RLTPR (CARMIL2) interactome in mouse CD4+ T cells after 5 min of pervanadate

One-Strep-tagged RLTPR (CARMIL2), a scaffold required for CD28 costimulation in T cells, was purified on Strep-Tactin beads from expanded mouse CD4+ T cells exposed for 5 min to pervanadate. Pervanadate inhibits tyrosine phosphatases and so triggers widespread tyrosine phosphorylation, much like intense antigen-receptor signalling. Untagged wild-type CD4+ T cells treated in parallel serve as the background control.

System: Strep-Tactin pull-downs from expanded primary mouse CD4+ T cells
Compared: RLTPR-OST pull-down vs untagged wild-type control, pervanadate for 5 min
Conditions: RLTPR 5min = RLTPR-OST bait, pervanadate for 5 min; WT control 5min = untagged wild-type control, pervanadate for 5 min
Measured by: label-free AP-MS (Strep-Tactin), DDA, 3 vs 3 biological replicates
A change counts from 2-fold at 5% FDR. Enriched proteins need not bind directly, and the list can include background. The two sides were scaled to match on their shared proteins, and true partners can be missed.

Of 877 proteins tested, 7 were enriched.

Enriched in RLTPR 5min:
Card11, Caspase recruitment domain-containing protein 11: 420×
Carmil2, Capping protein, Arp2/3 and myosin-I linker protein 2: 220×
Usp9x, Ubiquitin carboxyl-terminal hydrolase 9X: 58×
Inpp4b, Type II inositol 3,4-bisphosphate 4-phosphatase: 41×
Ankhd1, Ankyrin repeat and KH domain containing 1: 25×
Vav1, Proto-oncogene vav: 7.5×
Rasgrp2, RAS guanyl-releasing protein 2: 5.3×

Alongside CARD11 and the bait, this time point recovers the guanine nucleotide exchange factors VAV1 and RASGRP2 and the lipid phosphatase INPP4B, all involved in T-cell signalling. USP9X and ANKHD1 also co-purify.